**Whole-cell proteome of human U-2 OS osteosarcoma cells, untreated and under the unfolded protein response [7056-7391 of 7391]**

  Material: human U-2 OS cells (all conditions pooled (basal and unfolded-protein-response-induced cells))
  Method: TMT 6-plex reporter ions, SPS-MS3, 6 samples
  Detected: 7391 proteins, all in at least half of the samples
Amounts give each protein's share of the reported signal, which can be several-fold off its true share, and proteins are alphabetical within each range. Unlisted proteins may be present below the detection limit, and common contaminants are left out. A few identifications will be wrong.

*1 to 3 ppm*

  ABRACL
  ANKRD26
  ANKRD39
  AP4M1
  AP5M1
  ARHGAP32
  ATG2A
  ATXN7
  AXIN1
  BCAR3
  BICC1
  BICRA
  BORA
  C15orf39
  CACNA2D2
  CBX4
  CC2D2A
  CCNF
  CCNQ
  CD82
  CDK8
  CEP170P1
  CEP57
  CLGN
  CLSTN1
  CNTRL
  COBLL1
  CPM
  CRACD
  CRY2
  CSGALNACT2
  CWC25
  DAB2IP
  DEPDC5
  DMD
  DOT1L
  DVL1P1
  ECHDC3
  EDEM1
  EIF1B
  ENDOG
  EPHB6
  EVI5
  FAM185A
  FANCA
  FANCF
  FBXL20
  FITM2
  FIZ1
  FOXO6
  FURIN
  GLT8D2
  GNG12
  GPSM2
  GRID1
  GRK6
  GTF2H3
  HACD2
  HLA-H
  HMBOX1
  HPS1
  IFT88
  INTS15
  ITPR1
  JARID2
  KAT6B
  KCTD20
  KIZ
  KLF5
  KLHL8
  LDAH
  LDLR
  LTBP2
  LYSMD3
  MAFK
  MAP2K6
  MAP9
  MAPK11
  MARCHF7
  MATN3
  MBLAC2
  MDM4
  MEGF8
  MGAT4B
  MITD1
  MOCS1
  MRAS
  MTMR1
  NAT9
  NCF2
  NDST2
  NOVA1
  NR2C1
  NRGN
  NRSN2
  NTAQ1
  PASK
  PATJ
  PCDHB11
  PDSS2
  PHLDB3
  PIAS3
  PIGA
  PIGN
  PIGQ
  PIK3C2B
  PKN3
  PLD1
  PLEKHF1
  POC5
  POLR3H
  PRIMPOL
  RAB11FIP3
  RAB38
  RBL2
  RFWD3
  RNF10
  RNFT1
  RPGR
  RPL37
  RWDD2B
  RXYLT1
  SALL1
  SATB1
  SCLT1
  SETD9
  SH3BP5
  SIPA1L3
  SIX5
  SLC25A28
  SLC6A6
  SLC7A6
  SMURF1
  SNAPC3
  SNTB1
  SNX29
  SPATA33
  SSBP2
  SUCO
  TDRKH
  TENT4A
  TINAGL1
  TMEM259
  TNFRSF10B
  TNIP2
  TRAF1
  TSHZ3
  TTPA
  TXNDC11
  UBE2J2
  UBE3D
  UBXN8
  USE1
  VPS37C
  WDR24
  WTIP
  YIPF1
  ZBTB45
  ZFHX4
  ZFPM1
  ZNF121
  ZNF189
  ZNF276
  ZNF597
  ZNF70
  ZSWIM8

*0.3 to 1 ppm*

  ABCA2
  AGAP3
  ALG13
  ALPK1
  ALS2
  AMMECR1
  ARAP2
  ARHGEF28
  ARID5B
  ASXL1
  ATF6
  ATP9B
  ATXN7L3
  BLTP1
  CAMSAP3
  CARD8
  CBX6
  CDT1
  CLIC3
  CMTM3
  CNOT6
  CNTFR
  COMMD9
  COX11
  CRIM1
  CTBS
  DCHS1
  DCUN1D4
  DDR2
  DIP2C
  EEPD1
  EFNB1
  ELOVL1
  ENTPD7
  ERRFI1
  FAM169A
  FBXL8
  FBXO34
  FCHSD1
  FGFR1
  FOXN3
  FOXS1
  GALNT4
  GALNT6
  GARRE1
  GID4
  GMCL2
  GON4L
  H3C1
  HBP1
  HDAC5
  HEG1
  HIVEP1
  HSP90AA4P
  HSPA1L
  IFIT3
  IGF2BP1
  IL6ST
  ITFG2
  JMJD7
  KCNQ5
  KDM4B
  KIF18A
  KIF24
  KIF3C
  KIFC3
  KMT5C
  KPNA5
  LEF1
  LRCH2
  LRP12
  LSM4
  MAFF
  MAGEA8
  MCL1
  MCPH1
  MFSD8
  MLLT11
  MTF1
  MTMR10
  MTMR4
  MTNAP1
  NEU3
  NFATC4
  OPHN1
  PALB2
  PBLD
  PBX3
  PI4K2B
  PIK3R3
  PIP5K1C
  PLEKHG1
  PNMA2
  PPP2R3C
  PRRT3
  PTPRU
  RAB3IP
  RAD51D
  RCOR2
  REPIN1
  RFPL4A
  RFXANK
  RGS12
  RIC1
  RNF168
  RPL26L1
  RTL1
  SCYL3
  SDF2
  SHROOM3
  SLC25A26
  SLC8A2
  SMPD2
  SNRNP48
  SNX21
  SPPL3
  STX10
  STX1B
  STYX
  TCTN3
  TFEB
  TICRR
  TMEM106C
  TMEM126A
  TMEM131L
  TNFRSF12A
  TOB2
  TRAPPC14
  UNC93B1
  VAMP3
  VGF
  VMA22
  ZBTB24
  ZBTB39
  ZDHHC18
  ZNF260
  ZNF292
  ZNF445
  ZNF668
  ZSCAN18
  ZSCAN2

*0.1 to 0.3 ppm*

  ANKRD20A4P
  AP4B1
  ATG14
  CCDC69
  ENG
  EZH1
  FAM219B
  FYN
  GAS2L3
  HASPIN
  HIVEP2
  HPCAL4
  ICAM1
  LMBRD2
  MINDY1
  MUS81
  NAV3
  NTHL1
  PAAT
  PLEKHG2
  SGO1
  SLC25A17
  SNRK
  ST7
  TBC1D25
  WASF3
  ZFP92

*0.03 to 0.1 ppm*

  ZNF691
  ZNF808